# Glycine max LOC100819593, COP9 signalosome complex subunit 4

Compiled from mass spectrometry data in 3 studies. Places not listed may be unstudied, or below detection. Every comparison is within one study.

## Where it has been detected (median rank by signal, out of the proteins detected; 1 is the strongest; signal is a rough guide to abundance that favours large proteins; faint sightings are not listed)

radicle: no. 1400 of 3100 (1 study)
seed: no. 1600 of 3500 (1 study)
root: no. 2400 of 5500 (1 study)